# Odad4, Outer dynein arm-docking complex subunit 4 in Mus musculus [Q9D4B2]

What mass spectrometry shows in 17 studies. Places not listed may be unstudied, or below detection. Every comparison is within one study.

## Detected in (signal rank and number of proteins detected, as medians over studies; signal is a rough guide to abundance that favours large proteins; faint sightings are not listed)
  sperm — #360 of 4600 (2 studies, 310 to 400)
  round spermatids — #1500 of 6100 (2 studies, 920 to 2100)
  testis — #2200 of 5200 (7 studies, 610 to 4000)
  forebrain — #3300 of 7600 (1 study)
  alveolar type 2 cells — #2400 of 3700 (1 study)
  lung — #6100 of 9700 (1 study)

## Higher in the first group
  sorted male germ cells from mouse testis | round spermatids vs late diplotene spermatocytes | 2.3× (n=3)
  sorted male germ cells from mouse testis | zygotene vs leptotene spermatocytes | 9.7× (n=3)
  subcutaneous white adipose tissue of male C57BL/6J mice | cold (5 °C) vs thermoneutral (30 °C), 3 weeks | quantified only in sWAT cold (n=5)

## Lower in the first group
  sperm from the cauda epididymis of 8-week-old male mice | Tmem232 knockout vs wild type | 2.8× (n=3)
  testis of 11-month-old male mice | human aromatase overexpression (AROM+) vs wild type | 1.7× (n=3)
  testes of adult mice | Mov10l1 conditional knockout vs littermate control | 1.9× (n=5)
  testis of six-week-old male C57 mice | NHWD870 (4 mg/kg, 3 weeks) vs untreated | 1.5× (n=3)